# DG O-38:2

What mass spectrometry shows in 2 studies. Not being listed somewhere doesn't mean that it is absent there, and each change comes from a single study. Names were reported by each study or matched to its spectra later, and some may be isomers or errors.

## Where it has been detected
* skeletal muscle (Danio rerio)	1 study
* cerebral cortex (Mus musculus)	1 study
* liver (Mus musculus)	1 study

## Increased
* aged (112 weeks) vs young (8 weeks) — cerebral cortex of male C57BL/6J mice — 1.5x (n=5)